# Anaphase-promoting complex subunit 7 (ANAPC7), Homo sapiens [Q9UJX3] (entries 1 to 295 of 590)

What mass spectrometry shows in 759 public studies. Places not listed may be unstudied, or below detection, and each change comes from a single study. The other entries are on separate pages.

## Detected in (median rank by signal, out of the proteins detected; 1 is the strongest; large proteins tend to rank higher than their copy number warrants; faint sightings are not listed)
- Flp-In T-REx 293 cells; #840 of 8300 (1 study)
- cervical squamous cell carcinoma cells; #880 of 6300 (1 study)
- D283 Med cells; #1100 of 9600 (1 study)
- 293T cells (Homo sapiens with Severe acute respiratory syndrome coronavirus 2); #1200 of 7600 (1 study)
- K029A cells; #1200 of 6600 (1 study)
- SNU-C5 cells (Homo sapiens with Escherichia coli); #1500 of 9100 (1 study)
- LM2 cells; #1300 of 7400 (1 study)
- Huh7 cells (Homo sapiens with Severe acute respiratory syndrome coronavirus 2); #1400 of 7600 (1 study)
- Huh7 cells (Homo sapiens with MERS coronavirus); #1400 of 6900 (1 study)
- 1321N1 cells; #1700 of 11000 (1 study)
- NALM-6 cells; #1500 of 8100 (1 study)
- SNU-C5 cells; #1500 of 8000 (1 study)
- renal proximal tubular epithelial cells; #1500 of 7500 (1 study)
- renal proximal tubular epithelial cells (Homo sapiens with BK polyomavirus); #1500 of 7500 (1 study)
- embryoid bodies; #1500 of 7200 (1 study)
- Flp-In 293 cells; #1500 of 7700 (1 study)
- OVCAR-8 cells; #1400 of 6000 (3 studies, 1300 to 3400)
- endothelial colony forming cells; #1700 of 8300 (1 study)
- HEK293 Flp-In cells; #1700 of 8400 (1 study)
- 293T cells; #1400 of 5400 (2 studies, 1100 to 1600)
- LS180 cells; #2000 of 11000 (1 study)
- urothelial cells; #1600 of 7500 (1 study)
- urothelial cells (Homo sapiens with BK polyomavirus); #1600 of 7500 (1 study)
- TEX cells; #1600 of 6800 (1 study)
- MFM223 and MDA-MB-231 cells; #1600 of 6900 (1 study)
- SEM cells; #1800 of 8100 (1 study)
- melanoma cells; #1700 of 7400 (1 study)
- U1 cells (Homo sapiens with Human immunodeficiency virus 1); #1600 of 6400 (1 study)
- Ewing sarcoma xenograft tumors (Homo sapiens with Mus musculus); #1500 of 5600 (1 study)
- HFFF2 cells (Homo sapiens with Human betaherpesvirus 5); #1600 of 6800 (1 study)
- SCaBER cells; #1500 of 5400 (1 study)
- lung microvascular endothelial cells; #1400 of 4600 (1 study)
- cancer cell lines; #1700 of 6900 (2 studies, 1200 to 2300)
- colon cancer cells; #1600 of 6100 (1 study)
- MOLT-4 cells; #1500 of 5600 (2 studies, 1400 to 1600)
- glioblastoma cells; #1900 of 8700 (2 studies, 1600 to 2300)
- A549 cells (Homo sapiens with Human adenovirus C serotype 5); #1600 of 5600 (1 study)
- HT-1080 cells; #1800 of 6600 (4 studies, 1300 to 2900)
- HAP1 cells; #1800 of 7000 (12 studies, middle half 1600 to 2400)
- SK-MEL-28 cells; #2300 of 11000 (1 study)
- urothelial tumoroids; #1400 of 3800 (1 study)
- MEL202 R625G-DEG cells; #2000 of 7900 (1 study)
- SK-N-BE(2) cells (Homo sapiens with Human alphaherpesvirus 3); #1700 of 5600 (1 study)
- MDA-MB-231-LM2 cells; #1700 of 5600 (1 study)
- stem cell-derived cerebral organoids; #1700 of 5600 (1 study)
- Huh7 cells (Homo sapiens with SARS coronavirus); #1800 of 6500 (1 study)
- RC-K8 cells; #2000 of 7800 (1 study)
- neuroblastoma cells; #1500 of 3800 (1 study)
- T-ALL cells; #2000 of 7500 (1 study)
- neural stem cells; #2200 of 8400 (2 studies, 1800 to 2500)
- glioma stem cells; #2000 of 7000 (3 studies, 1900 to 3200)
- pancreatic cancer cells; #1900 of 6300 (3 studies, 1600 to 2300)
- THP-1 macrophages (Homo sapiens with Vaccinia virus); #2000 of 7200 (1 study)
- cultured cancer cells; #2200 of 8300 (1 study)
- NCI-H1568 cells; #2000 of 7200 (1 study)
- giant cell tumor of bone cells; #2000 of 7000 (1 study)
- EBC-1 cells; #2000 of 7100 (1 study)
- osteosarcoma cells; #2000 of 7100 (1 study)
- articular chondrocytes; #2100 of 7200 (1 study)
- trophectoderm-like cells; #2300 of 8600 (1 study)
- HaCaT cells (Homo sapiens with Human alphaherpesvirus 1); #1900 of 5800 (1 study)
- bone marrow stromal stem cells; #1500 of 3700 (1 study)
- MD55A3 cells; #2200 of 7700 (1 study)
- HEK293 cells; #1900 of 6100 (43 studies, middle half 1600 to 2300)
- K562 cells; #2000 of 6200 (20 studies, middle half 1400 to 2300)
- naive pluripotent stem cells; #1600 of 4300 (1 study)
- Ramos cells; #1900 of 5500 (4 studies, 1500 to 2100)
- Jurkat cells; #2000 of 6300 (16 studies, middle half 1600 to 2200)
- pluripotent stem cells; #1900 of 5600 (1 study)
- RD cells; #2200 of 7700 (2 studies, 2100 to 2300)
- SK-N-BE(2) cells; #2000 of 6600 (2 studies, 1700 to 2400)
- LP-1 cells; #2300 of 8100 (1 study)
- A549-ACE2 cells; #1900 of 5700 (3 studies, 1700 to 2700)
- MelJuSo cells; #2100 of 6700 (1 study)
- JeKo-1 cells; #1900 of 5500 (1 study)
- Ewing sarcoma cells; #2200 of 7300 (1 study)
- OECM-1 cells; #2100 of 6700 (1 study)
- HPNE cells; #1800 of 4900 (1 study)
- HD-MB03 cells; #1700 of 4300 (2 studies, 1300 to 2100)
- EA.hy926 cells; #2300 of 7900 (2 studies, 1900 to 2800)
- A549 cells (Homo sapiens with Simian adenovirus Y25 with Severe acute respiratory syndrome coronavirus 2); #2100 of 6400 (1 study)
- umbilical vein endothelial cells; #2000 of 5900 (2 studies, 1800 to 2200)
- SW620 cells; #2100 of 6500 (5 studies, 1700 to 3400)
- Patu-T cells; #1400 of 2800 (1 study)
- ovarian clear cell carcinoma cells; #2100 of 6100 (1 study)
- A549-ACE2 cells (Homo sapiens with Severe acute respiratory syndrome coronavirus 2); #2000 of 5700 (3 studies, 1700 to 2800)
- T2 cells; #1800 of 4700 (1 study)
- HaCaT cells; #2200 of 7100 (4 studies, 1900 to 2500)
- H460 cells; #2100 of 6500 (1 study)
- BT-20 cells; #2400 of 8100 (1 study)
- HEK293T cells; #2000 of 5700 (36 studies, middle half 1800 to 2300)
- embryonic stem cells; #2300 of 7200 (5 studies, 1500 to 3500)
- SKOV3-IP1 cells; #2100 of 6300 (1 study)
- HMC3 cells; #2400 of 8100 (2 studies, 1800 to 3000)
- HEK293T cells (Homo sapiens with Severe acute respiratory syndrome coronavirus 2); #2000 of 5200 (1 study)
- Huh7 cells; #2300 of 7400 (9 studies, middle half 2100 to 2400)
- urothelial tumor cells; #1700 of 3700 (1 study)
- HCCLM3 cells; #2100 of 5800 (1 study)
- SCC13 cells; #1800 of 4400 (1 study)
- HUVEC-CS cells; #2100 of 5900 (1 study)
- Mast97 cells; #2600 of 8700 (1 study)
- Panc 10.05 cells; #2000 of 5500 (1 study)
- GAMG cells; #2300 of 7000 (2 studies, 2100 to 2600)
- THP-1 cells (Homo sapiens with Semliki Forest virus); #1900 of 4900 (1 study)
- 1BR3-hTERT cells; #2400 of 7400 (1 study)
- bone marrow mesenchymal stem cells; #2300 of 7100 (1 study)
- A549 cells (Homo sapiens with Influenza B virus); #2000 of 5300 (1 study)
- pancreatic stellate cells; #1800 of 4200 (1 study)
- HFFF-TERT fibroblasts (Homo sapiens with Human betaherpesvirus 5); #2300 of 7000 (2 studies)
- induced pluripotent stem cells; #2400 of 7700 (15 studies, middle half 1900 to 2600)
- Calu-3 cells (Homo sapiens with Severe acute respiratory syndrome coronavirus 2); #2400 of 7400 (3 studies, 2100 to 3700)
- RPMI-8226 cells; #2200 of 6200 (2 studies, 1700 to 2700)
- iPSC-derived macrophages; #2700 of 9100 (1 study)
- T24 cells; #1800 of 4400 (4 studies, 1400 to 2300)
- ML-2 cells; #2100 of 5800 (1 study)
- gastric cancer cell lines; #2400 of 7500 (1 study)
- 92-1 cells; #1500 of 2900 (1 study)
- SNU-387 cells; #2200 of 6300 (2 studies, 1900 to 2600)
- fibroblasts (Homo sapiens with human cytomegalovirus); #2300 of 6600 (1 study)
- HCT116 cells; #2100 of 5700 (28 studies, middle half 1900 to 2600)
- SW480 cells; #2400 of 6900 (7 studies, 1900 to 3400)
- hESC-derived organoids; #2400 of 7200 (1 study)
- iPSC-derived neurons; #2500 of 7500 (4 studies, 2300 to 3800)
- OV81.2 cells; #2400 of 7200 (1 study)
- Huh1 cells; #2200 of 5900 (2 studies, 2000 to 2400)
- GP2d cells; #2200 of 6200 (1 study)
- hematopoietic stem cells; #1700 of 3500 (1 study)
- HL-60 cells; #2100 of 5500 (4 studies, 1100 to 2600)
- VM-Cub-1 cells; #1400 of 2400 (1 study)
- RPE1 cells; #2000 of 5100 (2 studies, 2000 to 2100)
- A431 cells; #2600 of 8000 (2 studies, 2300 to 2800)
- OPM-2 cells; #2600 of 8100 (1 study)
- KYSE-270 cells; #2600 of 8300 (1 study)
- MDA-MB-231 cells; #2100 of 5100 (27 studies, middle half 1700 to 2500)
- H9 embryonic stem cells; #2000 of 4600 (1 study)
- foreskin fibroblasts; #2500 of 7200 (1 study)
- BE(2)-C cells; #2100 of 5400 (2 studies, 1800 to 2500)
- U2OS cells; #2200 of 5900 (16 studies, middle half 1900 to 2600)
- OVCAR-3 cells; #2700 of 8700 (2 studies, 2500 to 2900)
- liver sinusoidal endothelial cells; #2400 of 6800 (1 study)
- A549 cells (Homo sapiens with Influenza A virus); #2500 of 7100 (4 studies, 1900 to 3100)
- Caco-2 cells; #2200 of 5700 (4 studies, 1600 to 2500)
- A673 cells; #2300 of 5900 (2 studies, 2100 to 2400)
- low-grade serous ovarian cancer cells; #1700 of 3400 (1 study)
- A549 cells; #2400 of 6500 (24 studies, middle half 2000 to 2800)
- UM-UC-3 cells; #1900 of 4100 (2 studies)
- bladder cancer cell lines; #2100 of 4900 (1 study)
- TIG-3 cells; #2400 of 6700 (1 study)
- LS1034 cells; #2600 of 7900 (1 study)
- AC16 cells; #2400 of 6500 (2 studies, 1900 to 2800)
- luminal progenitor cells; #2300 of 5800 (1 study)
- BLM cells; #2600 of 7700 (1 study)
- fibroblasts (Homo sapiens with Human betaherpesvirus 5); #2500 of 6900 (1 study)
- HFFF2 cells; #2500 of 6700 (1 study)
- A1847 cells; #2000 of 4400 (1 study)
- CD4+ T cells; #2600 of 7700 (2 studies, 1800 to 3500)
- WM-266-4 cells; #1500 of 2500 (1 study)
- hTERT RPE-1 cells; #2700 of 7800 (2 studies, 2400 to 2900)
- osteoblasts; #2500 of 7100 (1 study)
- HEK293A cells; #2000 of 4400 (1 study)
- PNT1A cells; #2200 of 5300 (1 study)
- SUM159PT cells; #2300 of 5600 (5 studies, 1200 to 2500)
- WM239A cells; #2600 of 7200 (1 study)
- OV231 cells; #2600 of 7200 (1 study)
- OE33 cells; #2100 of 4600 (2 studies, 1800 to 2400)
- U937 cells; #2300 of 5800 (5 studies, 1400 to 3000)
- KM12 cells; #2300 of 5500 (2 studies, 1600 to 2900)
- MAST109 cells; #2900 of 8700 (1 study)
- NLF cells; #1800 of 3600 (1 study)
- IMR-90 cells; #2700 of 7500 (1 study)
- LX-2 cells; #2600 of 7300 (2 studies, 1700 to 3600)
- HT-29 cells; #2700 of 7500 (5 studies, 2000 to 3100)
- PSN1 cells; #3000 of 8900 (1 study)
- DKFZ-BT40 cells; #2400 of 5600 (1 study)
- LM3 cells; #2300 of 5300 (1 study)
- U-87 MG cells; #2800 of 7900 (2 studies, 2600 to 3000)
- SH-SY5Y cells; #2700 of 7500 (12 studies, middle half 2400 to 3200)
- 22Rv1 cells; #2400 of 6000 (5 studies, 2000 to 3200)
- pancreatic tumor; #2900 of 8200 (2 studies, 1700 to 4000)
- SaOS-2 cells; #2700 of 7000 (1 study)
- T47D cells; #2400 of 5600 (5 studies, 1800 to 3200)
- Kasumi-1 cells; #2300 of 5200 (2 studies, 1900 to 2700)
- tumor pericytes; #2400 of 5600 (1 study)
- RMG-1 cells; #1600 of 2500 (1 study)
- THP-1 cells; #2500 of 6100 (10 studies, middle half 2100 to 2700)
- HEL92.1.7 cells; #2400 of 5800 (1 study)
- QBI-293 cells; #2700 of 7000 (1 study)
- diffuse intrinsic pontine glioma cells; #1600 of 2600 (1 study)
- prostate cancer cells; #2900 of 8400 (2 studies, 2800 to 3000)
- A549-hACE2 cells (Homo sapiens with Severe acute respiratory syndrome coronavirus 2); #2600 of 6700 (1 study)
- RKO cells; #2500 of 5900 (7 studies, 2300 to 3400)
- prostate cancer organoids; #2700 of 7100 (1 study)
- HLE-B3 cells; #2200 of 4600 (1 study)
- Calu-3 cells; #2800 of 7400 (2 studies, 2000 to 3700)
- ERα-CALUX cells; #2300 of 4700 (1 study)
- SK-N-BE(2)-C cells; #2300 of 4700 (1 study)
- A549-hACE2 cells; #2700 of 6700 (1 study)
- OCI-Ly1 cells; #2900 of 7900 (1 study)
- LN-229 cells; #1800 of 2900 (1 study)
- PC-3 cells; #2700 of 6600 (8 studies, middle half 2600 to 3200)
- NB1 cells; #3000 of 8300 (2 studies, 2800 to 3300)
- iPSC-derived neural cells; #3000 of 8300 (1 study)
- iPSC-derived astrocytes (Homo sapiens with JC polyomavirus); #2900 of 7600 (1 study)
- DLD-1 cells; #2200 of 4200 (8 studies, middle half 1700 to 2700)
- CD34+ hematopoietic stem/progenitor cells; #2800 of 7000 (1 study)
- LN-18 cells; #1600 of 2300 (1 study)
- HCT-15 cells; #2400 of 5400 (1 study)
- A2780 cells; #2800 of 7300 (3 studies, 2800 to 3100)
- AC16 cells (Homo sapiens with Severe acute respiratory syndrome coronavirus 2); #2200 of 4400 (1 study)
- SU.86.86 cells; #3000 of 7900 (1 study)
- HSMM-C3 cells; #2200 of 4100 (1 study)
- MIA PaCa-2 cells; #2600 of 6100 (8 studies, middle half 2400 to 2900)
- fibroblasts; #2800 of 7000 (4 studies, 2100 to 3100)
- mesenchymal stem cells; #2800 of 6900 (2 studies, 2300 to 3300)
- IMR-32 cells; #1900 of 3200 (1 study)
- MCF-7 cells; #2700 of 6500 (18 studies, middle half 2300 to 2900)
- ARPE-19 cells; #3100 of 8300 (1 study)
- A375 cells; #2600 of 6000 (12 studies, middle half 1900 to 3300)
- iPSC-derived cardiac cells; #2800 of 6800 (1 study)
- SIG-M5 cells; #2600 of 5800 (1 study)
- retinal pigment epithelium; #2900 of 7100 (1 study)
- head and neck squamous cell carcinoma tumor; #3300 of 9200 (1 study)
- Ishikawa cells; #2500 of 5400 (2 studies)
- pericytes; #2700 of 6500 (1 study)
- lung adenocarcinoma cells; #2900 of 7100 (2 studies, 1300 to 4400)
- T-REx-293 cells; #2900 of 7100 (2 studies, 2100 to 3600)
- KM12C cells; #2800 of 6800 (1 study)
- N/TERT-1 keratinocytes; #2800 of 6900 (1 study)
- SK-BR-3 cells; #2600 of 5600 (1 study)
- HepG2 cells; #2900 of 7000 (16 studies, middle half 2500 to 3100)
- HEL cells; #2500 of 5500 (1 study)
- Panc-1 cells; #2800 of 6600 (5 studies, 2300 to 4000)
- iPS cells; #2100 of 3800 (4 studies, 1600 to 2200)
- induced neurons; #3000 of 7600 (3 studies, 2800 to 3900)
- MOLM-13 cells; #2600 of 5800 (3 studies, 2600 to 3100)
- imBMEP-A cells; #2000 of 3500 (1 study)
- neural progenitor cells; #2900 of 7300 (3 studies, 2000 to 3700)
- HFFF-TERT fibroblasts (Homo sapiens with Vaccinia virus); #2900 of 6900 (2 studies, 2500 to 3300)
- iPSC-derived endothelial cells; #2800 of 6700 (1 study)
- lentoid bodies; #3200 of 8700 (1 study)
- MCF10A cells; #3000 of 7200 (5 studies, 1700 to 3300)
- endothelial cells; #2300 of 4300 (1 study)
- NB4 cells; #2700 of 6000 (1 study)
- HFFF-TERT fibroblasts; #2900 of 6900 (2 studies, 2500 to 3300)
- HMy2.C1R cells; #3100 of 7700 (1 study)
- OCI-AML3 cells; #2500 of 5200 (2 studies, 2300 to 2700)
- MDA-MB-468 cells; #2900 of 6700 (3 studies, 2800 to 3900)
- MV4-11 cells; #2900 of 6700 (5 studies, 2200 to 3900)
- fibroblasts (Homo sapiens with Murine respirovirus); #3000 of 7300 (1 study)
- UT-7 cells; #2700 of 5900 (1 study)
- SW48 cells; #2100 of 3400 (1 study)
- SW1463 cells; #3300 of 8600 (1 study)
- MEG-01 cells; #3000 of 7300 (2 studies, 2700 to 3300)
- OCI-AML2 cells; #2600 of 5200 (2 studies, 2100 to 3100)
- glioblastoma stem cells; #2100 of 3400 (1 study)
- KM12SM cells; #2900 of 6700 (1 study)
- NCI-H292 cells; #2700 of 6000 (1 study)
- RS4;11 cells; #2700 of 5800 (1 study)
- HFF-1 cells; #3000 of 7200 (2 studies, 2800 to 3200)
- N/TERT keratinocytes; #2400 of 4700 (1 study)
- Caco-2 cells (Homo sapiens with Severe acute respiratory syndrome coronavirus 2); #2600 of 5200 (3 studies, 2000 to 2800)
- SD-1 cells; #2700 of 5700 (1 study)
- lymphoma cell lines; #3400 of 9100 (1 study)
- OCI cells; #1900 of 2900 (1 study)
- A431/CCKBR cells; #2100 of 3500 (1 study)
- JJN-3 cells; #3300 of 8400 (1 study)
- MO3.13 cells; #2000 of 3200 (1 study)
- DU145 cells; #2800 of 6200 (2 studies, 2600 to 3100)
- LS174T cells; #2500 of 4700 (2 studies, 1900 to 3000)
- SNU-423 cells; #2900 of 6600 (1 study)
- KG-1 cells; #2800 of 6000 (1 study)
- KG-1a cells; #2800 of 6000 (1 study)
- dermal fibroblasts; #2800 of 5900 (5 studies, 2000 to 3900)
- HepAD38 cells; #2400 of 4400 (1 study)
- valve interstitial cells; #3200 of 7600 (1 study)
- ES-2 cells; #2600 of 4800 (1 study)
- A549-ACE2 cells (Homo sapiens with Severe acute respiratory syndrome-related coronavirus); #2800 of 5700 (1 study)
- BJ-5ta cells; #3000 of 6400 (1 study)
- SK-MEL-147 cells; #3300 of 8000 (1 study)
- RH36 cells; #2400 of 4300 (1 study)
- PEO1 cells; #2900 of 6300 (1 study)
- BT-474 cells; #2800 of 5800 (4 studies, 2300 to 3000)
- cultured breast cell line; #3100 of 6900 (1 study)
- WaGa cells (Homo sapiens with Merkel cell polyomavirus); #2400 of 4200 (1 study)
- medulloblastoma tumor; #3400 of 8300 (1 study)
- PLB-985 cells; #2900 of 5900 (1 study)
- dermal microvascular endothelial cells; #3100 of 6700 (2 studies, 3000 to 3100)
- DAOY cells; #2900 of 5900 (2 studies, 2800 to 3000)
- bone marrow plasma cells; #2700 of 4900 (2 studies, 2400 to 2900)
- pericytes (Homo sapiens with Human immunodeficiency virus 1 with Severe acute respiratory syndrome coronavirus 2); #3100 of 6500 (1 study)
- skin fibroblasts; #2600 of 4900 (4 studies, 2400 to 5800)
- cerebral organoids; #2800 of 5400 (5 studies, 2000 to 3500)
- lung tumor; #3100 of 6600 (2 studies, 3000 to 3200)
- KCNR cells; #3600 of 8700 (1 study)
- Merkel cell carcinoma xenograft tumor (Homo sapiens with Mus musculus); #3900 of 11000 (1 study)